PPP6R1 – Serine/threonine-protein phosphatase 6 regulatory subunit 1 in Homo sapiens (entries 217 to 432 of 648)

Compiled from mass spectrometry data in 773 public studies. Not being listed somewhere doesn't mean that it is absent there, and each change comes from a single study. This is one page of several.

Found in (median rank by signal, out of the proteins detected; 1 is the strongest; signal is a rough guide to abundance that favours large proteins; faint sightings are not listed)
• U251 cells: rank 2500 of 5400 (3 studies, 2400 to 4700)
• Flp-In 293 cells: rank 3000 of 7700 (1 study)
• NCI-H838 cells: rank 1900 of 3100 (1 study)
• synovial membrane: rank 2800 of 7000 (1 study)
• Caki-1 cells: rank 2000 of 3400 (1 study)
• NCI-H292 cells: rank 2600 of 6000 (1 study)
• LP-1 cells: rank 3100 of 8100 (1 study)
• EA.hy926 cells: rank 3000 of 7900 (2 studies, 2900 to 3100)
• LM2 cells: rank 2900 of 7400 (1 study)
• OCI cells: rank 1700 of 2600 (1 study)
• A431 cells: rank 3000 of 8000 (2 studies, 2800 to 3300)
• SK-OV-3 cells: rank 2400 of 4800 (3 studies, 1300 to 3200)
• imBMEP-A cells: rank 2000 of 3500 (1 study)
• HEK293 cells: rank 2900 of 7000 (34 studies, middle half 2200 to 3300)
• renal proximal tubular epithelial cells: rank 3000 of 7500 (1 study)
• NCI-H1975 cells: rank 2500 of 5500 (2 studies, 1600 to 3500)
• HEL cells: rank 2500 of 5500 (1 study)
• MDA-MB-231 cells: rank 2600 of 5700 (22 studies, middle half 2300 to 3000)
• cardiac organoids: rank 2800 of 6600 (1 study)
• RPE1 cells: rank 2300 of 4600 (3 studies, 2000 to 2900)
• KCNR cells: rank 3200 of 8700 (1 study)
• SK-N-SH cells (Homo sapiens with West Nile virus): rank 2000 of 3200 (1 study)
• MRC-5 cells (Homo sapiens with Simian adenovirus Y25 with Severe acute respiratory syndrome coronavirus 2): rank 2700 of 5900 (1 study)
• EBC-1 cells: rank 2400 of 5000 (2 studies, 1700 to 3200)
• WPMY-1 cells: rank 1900 of 3100 (1 study)
• AMO-1 cells: rank 2500 of 5300 (1 study)
• DLD-1 cells: rank 2800 of 6600 (5 studies, 2100 to 4000)
• RPTEC/TERT1 cells: rank 2200 of 4000 (1 study)
• Caki-2 cells: rank 2000 of 3300 (1 study)
• HCT-15 cells: rank 2700 of 5900 (2 studies)
• SCaBER cells: rank 2600 of 5400 (1 study)
• A549 cells (Homo sapiens with Human adenovirus C serotype 5): rank 2600 of 5600 (1 study)
• bone marrow mesenchymal stromal cells: rank 2700 of 5800 (1 study)
• NCI-H2030 cells: rank 2700 of 5600 (2 studies, 2300 to 3000)
• colon cancer cells: rank 2800 of 6100 (1 study)
• iPSC-derived dopaminergic neurons: rank 3300 of 8800 (1 study)
• H226 cells: rank 2000 of 3100 (1 study)
• colon: rank 2500 of 4800 (3 studies, 990 to 2900)
• HT-1080 cells: rank 2900 of 6600 (4 studies, 2400 to 3200)
• SW480 and SW620 cells: rank 2200 of 3700 (1 study)
• acute myeloid leukemia cells: rank 2400 of 4300 (1 study)
• UPMD2 cells: rank 2000 of 3200 (1 study)
• GSC456 glioblastoma stem cells: rank 3000 of 7000 (1 study)
• U2OS cells: rank 3000 of 6700 (11 studies, middle half 2600 to 3700)
• skeletal muscle: rank 2500 of 4900 (2 studies, 2400 to 2700)
• prostate tumor orthograft (Homo sapiens with Mus musculus): rank 2000 of 3000 (1 study)
• HCT116 cells: rank 2800 of 6000 (25 studies, middle half 2200 to 3300)
• ES-2 cells: rank 2500 of 4800 (1 study)
• HSMM-C3 cells: rank 2300 of 4100 (1 study)
• SUM159PT cells: rank 2800 of 6000 (4 studies, 2600 to 3500)
• paraganglioma: rank 2200 of 3500 (1 study)
• urothelial cells: rank 3200 of 7500 (1 study)
• VCaP cells: rank 3100 of 7100 (1 study)
• jejunal enterocytes: rank 2900 of 6200 (1 study)
• SK-MEL-147 cells: rank 3300 of 8000 (1 study)
• MRC-5 cells: rank 2900 of 5900 (1 study)
• NCI-H929 cells: rank 3400 of 8500 (1 study)
• urothelial cells (Homo sapiens with BK polyomavirus): rank 3200 of 7500 (1 study)
• gingival fibroblasts (Homo sapiens with Human alphaherpesvirus 1): rank 2700 of 5200 (1 study)
• H1299 cells: rank 3300 of 7500 (2 studies, 3000 to 3500)
• iPSC-derived neural cells: rank 3400 of 8300 (1 study)
• monocyte-derived macrophages: rank 2900 of 5700 (6 studies, 1700 to 4300)
• lung adenocarcinoma cells: rank 3200 of 7100 (2 studies, 2600 to 3800)
• cerebral organoids: rank 3300 of 7500 (3 studies, 3200 to 4000)
• KURAMOCHI cells: rank 2700 of 5100 (1 study)
• OVCAR-8 cells: rank 3000 of 6300 (2 studies, 2600 to 3400)
• kidney tubular epithelial cells: rank 3600 of 9200 (1 study)
• OPM-2 cells: rank 3400 of 8100 (1 study)
• colorectal tumor: rank 3100 of 6600 (2 studies, 2200 to 4000)
• T24 cells: rank 2900 of 5700 (3 studies, 1100 to 4300)
• T-REx-293 cells: rank 3200 of 7100 (2 studies, 2700 to 3700)
• A549-ACE2 cells (Homo sapiens with Severe acute respiratory syndrome coronavirus 2): rank 2900 of 5700 (3 studies, 2100 to 3400)
• SW480 cells: rank 3300 of 7400 (6 studies, 2500 to 4300)
• CaOV3 cells: rank 2700 of 5000 (1 study)
• MCF-7 cells: rank 3200 of 7000 (14 studies, middle half 2800 to 3700)
• osteosarcoma cells: rank 3200 of 7100 (1 study)
• Calu-3 cells (Homo sapiens with Severe acute respiratory syndrome coronavirus 2): rank 3300 of 7400 (4 studies, 2300 to 4300)
• dermal fibroblasts: rank 2800 of 5400 (4 studies, 2400 to 4800)
• SK-BR-3 cells: rank 2900 of 5700 (2 studies, 2800 to 3000)
• intestinal epithelial cell monolayers: rank 2900 of 5500 (1 study)
• SW1463 cells: rank 3600 of 8600 (1 study)
• patient-derived glioblastoma cells: rank 2500 of 4100 (1 study)
• SEM cells: rank 3500 of 8100 (1 study)
• WaGa cells (Homo sapiens with Merkel cell polyomavirus): rank 2500 of 4200 (1 study)
• Calu-3 cells: rank 3300 of 7400 (2 studies, 3000 to 3700)
• mesangial cells: rank 3200 of 6800 (1 study)
• iPSC-derived astrocytes (Homo sapiens with JC polyomavirus): rank 3400 of 7600 (1 study)
• pancreatic cancer cells: rank 3300 of 7000 (2 studies, 2900 to 3700)
• TT cells: rank 3500 of 8100 (1 study)
• bone marrow plasma cells: rank 3000 of 5900 (1 study)
• BE(2)-C cells: rank 2900 of 5400 (2 studies, 2400 to 3400)
• Huh1 cells: rank 3000 of 5900 (2 studies, 2000 to 4000)
• A549-hACE2 cells (Homo sapiens with Severe acute respiratory syndrome coronavirus 2): rank 3200 of 6700 (1 study)
• A549-ACE2 cells: rank 3000 of 5700 (3 studies, 2300 to 3600)
• ACHN cells: rank 2300 of 3400 (1 study)
• jejunal mucosa: rank 3200 of 6400 (1 study)
• NCI-H660 cells: rank 3800 of 9500 (1 study)
• urinary bladder: rank 2700 of 4600 (1 study)
• Mast97 cells: rank 3700 of 8700 (1 study)
• Ewing sarcoma cells: rank 3400 of 7300 (1 study)
• keratinocytes: rank 2500 of 4000 (1 study)
• Caco-2 cells: rank 3100 of 6000 (4 studies, 2600 to 3400)
• hepatic stellate cells: rank 3200 of 6400 (1 study)
• Hs 578T cells: rank 3000 of 5500 (1 study)
• brain organoids (Homo sapiens with Oropouche virus): rank 2900 of 5200 (1 study)
• osteoblasts: rank 3400 of 7100 (1 study)
• cholangiocytes: rank 3500 of 7500 (1 study)
• bone marrow mesenchymal progenitor cells: rank 2400 of 3500 (1 study)
• 22Rv1 cells: rank 3300 of 6700 (3 studies, 3100 to 4500)
• MAST109 cells: rank 3800 of 8700 (1 study)
• skin-derived mast cells: rank 2600 of 4100 (1 study)
• KM12SM cells: rank 3300 of 6700 (1 study)
• granulosa cells: rank 2900 of 5200 (2 studies, 2300 to 3600)
• A549-hACE2 cells: rank 3300 of 6700 (1 study)
• endometrium: rank 2600 of 4000 (1 study)
• C-28/I2 cells: rank 2500 of 3800 (1 study)
• MCF10A cells: rank 3500 of 7300 (4 studies, 1900 to 3900)
• PeTa cells: rank 2500 of 3700 (1 study)
• Caco-2 cells (Homo sapiens with Severe acute respiratory syndrome coronavirus 2): rank 3500 of 7400 (1 study)
• HEK293T cells: rank 3300 of 6300 (27 studies, middle half 2200 to 3600)
• A549 cells: rank 3400 of 6900 (21 studies, middle half 2700 to 3700)
• IGROV1 cells: rank 2900 of 5200 (1 study)
• SK-MEL-239 cells: rank 2800 of 4700 (1 study)
• MIA PaCa-2 cells: rank 3200 of 6100 (8 studies, middle half 2500 to 3500)
• ovarian tumor: rank 3500 of 7300 (3 studies, 3100 to 4200)
• glioma stem cells: rank 3800 of 8500 (2 studies, 2800 to 4800)
• trophoblast stem cells: rank 3000 of 5200 (2 studies, 2100 to 3800)
• KM12L4a cells: rank 3100 of 5600 (1 study)
• OVSAHO cells: rank 2900 of 5000 (1 study)
• colorectal adenoma: rank 3300 of 6300 (2 studies)
• BT-474 cells: rank 3300 of 6100 (3 studies, 2800 to 4300)
• SK-N-BE(2) cells: rank 3400 of 6800 (2 studies, 3300 to 3600)
• NBL-S cells: rank 2600 of 3900 (1 study)
• iPSC-derived neurons: rank 3600 of 7500 (4 studies, 2900 to 4100)
• iPSC-derived neuronal cells: rank 3700 of 7600 (1 study)
• NIH:OVCAR-3 cells: rank 3000 of 4900 (1 study)
• HT-29 cells: rank 3800 of 8300 (4 studies, 3700 to 4600)
• Ewing sarcoma xenograft tumors (Homo sapiens with Mus musculus): rank 3200 of 5600 (1 study)
• MDA-MB-231-LM2 cells: rank 3200 of 5600 (1 study)
• cancer-associated fibroblasts: rank 3500 of 6700 (2 studies, 3300 to 3600)
• stem cell-derived islets: rank 2900 of 4700 (1 study)
• T47D cells: rank 3300 of 5900 (3 studies, 3300 to 3400)
• synovial fibroblasts: rank 3300 of 6000 (1 study)
• dental pulp stem cells: rank 2800 of 4400 (1 study)
• LX-2 cells: rank 3600 of 7300 (2 studies, 3600 to 3700)
• MKL-1 cells (Homo sapiens with Merkel cell polyomavirus): rank 2700 of 3900 (1 study)
• induced pluripotent stem cells: rank 3800 of 7800 (10 studies, middle half 3100 to 4400)
• jejunal enteroids: rank 3500 of 6700 (1 study)
• SH-SY5Y cells: rank 3700 of 7500 (11 studies, middle half 3500 to 4300)
• AC16 cells: rank 3500 of 6500 (2 studies, 3300 to 3600)
• induced hepatocytes: rank 3300 of 5900 (1 study)
• gastric cancer cell lines: rank 3700 of 7500 (1 study)
• JeKo-1 cells: rank 3200 of 5500 (1 study)
• cortical organoids: rank 3400 of 6100 (1 study)
• A375 cells: rank 3400 of 6100 (11 studies, middle half 3000 to 3700)
• SK-N-BE(2)-C cells: rank 3000 of 4700 (1 study)
• Ishikawa cells: rank 3600 of 6800 (1 study)
• fibroblasts (Homo sapiens with human cytomegalovirus): rank 3500 of 6600 (1 study)
• H9 embryonic stem cells: rank 3000 of 4600 (1 study)
• pancreatic neuroendocrine neoplasm: rank 3700 of 7000 (1 study)
• 451Lu cells: rank 2800 of 4000 (1 study)
• liver sinusoidal endothelial cells: rank 3600 of 6800 (1 study)
• mammary xenograft tumor (Homo sapiens with Mus musculus): rank 4000 of 8100 (1 study)
• organotypic epidermis: rank 3600 of 6700 (1 study)
• aortic endothelial cells: rank 4100 of 8600 (1 study)
• lung microvascular endothelial cells: rank 3000 of 4600 (1 study)
• BT40 cells: rank 3000 of 4600 (1 study)
• pericytes (Homo sapiens with Severe acute respiratory syndrome coronavirus 2): rank 3600 of 6500 (1 study)
• A375R cells: rank 3300 of 5600 (1 study)
• JHOC-5 cells: rank 3700 of 6900 (2 studies, 2500 to 4900)
• Huh7 xenograft tumor (Homo sapiens with Mus musculus): rank 3000 of 4400 (1 study)
• HUVEC: rank 4100 of 8500 (3 studies, 4100 to 4600)
• colorectal cancer organoids: rank 3500 of 6300 (2 studies, 2800 to 4300)
• BT-549 cells: rank 3800 of 7200 (2 studies, 2700 to 4900)
• HFFF-TERT fibroblasts (Homo sapiens with Human betaherpesvirus 5): rank 3700 of 7000 (2 studies, 3200 to 4300)
• thoracic aorta: rank 3700 of 6800 (1 study)
• lung endothelial cells: rank 4200 of 8500 (1 study)
• perirhinal cortex: rank 3200 of 4900 (1 study)
• pericytes (Homo sapiens with Human immunodeficiency virus 1 with Severe acute respiratory syndrome coronavirus 2): rank 3600 of 6500 (1 study)
• cardiac endothelial cells: rank 4100 of 8400 (1 study)
• carotid atherosclerotic plaque: rank 3000 of 4400 (1 study)
• KM12C cells: rank 3700 of 6800 (1 study)
• myocardium: rank 3500 of 6000 (1 study)
• colon mucosa: rank 2900 of 4200 (1 study)
• SNU-387 cells: rank 3600 of 6300 (2 studies, 2500 to 4700)
• embryonic stem cells: rank 4100 of 8100 (4 studies, 3400 to 5000)
• pleura: rank 3400 of 5500 (1 study)
• bladder cancer cell lines: rank 3200 of 4900 (1 study)
• HPNE cells: rank 3200 of 4900 (1 study)
• HFFF-TERT fibroblasts (Homo sapiens with human cytomegalovirus): rank 3900 of 7300 (1 study)
• BT-20 cells: rank 4100 of 8100 (1 study)
• prostate cancer organoids: rank 3800 of 7100 (1 study)
• ARPE-19 cells: rank 3700 of 6600 (2 studies, 3300 to 4200)
• iPSC-derived macrophages: rank 3900 of 7200 (2 studies, 3200 to 4600)
• metastatic pancreatic ductal adenocarcinoma tumor: rank 3800 of 7000 (1 study)
• MEL202 R625G-DEG cells: rank 4100 of 7900 (1 study)
• blood outgrowth endothelial cells: rank 4300 of 8300 (1 study)
• endothelial colony forming cells: rank 4300 of 8300 (1 study)
• kidney endothelial cells: rank 4300 of 8500 (1 study)
• cancer cell lines: rank 3900 of 6900 (2 studies, 3100 to 4700)
• brain microvascular endothelial cells: rank 3700 of 6300 (2 studies, 3400 to 4100)
• liver endothelial cells: rank 4300 of 8400 (1 study)
• SW620 cells: rank 3900 of 6800 (3 studies, 3600 to 3900)
• HFFF2 cells (Homo sapiens with Human betaherpesvirus 5): rank 3900 of 6800 (1 study)
• T2 cells: rank 3200 of 4700 (1 study)
• iPSC-derived cardiomyocytes: rank 4400 of 8800 (2 studies, 4400 to 4500)
• enteroids: rank 3800 of 6300 (1 study)
• HepG2 cells: rank 4100 of 7400 (14 studies, middle half 3100 to 4400)
• CA1 region of hippocampus: rank 3500 of 5300 (1 study)
• tumor: rank 3800 of 6200 (1 study)
• UM-UC-3 cells: rank 3400 of 5200 (1 study)
• GP2d cells: rank 3800 of 6200 (1 study)
• KM12 cells: rank 3900 of 6700 (1 study)
• liver metastasis: rank 4000 of 7000 (1 study)
• LS174T cells: rank 3700 of 6000 (1 study)
• NB1 cells: rank 4400 of 8300 (2 studies, 4100 to 4700)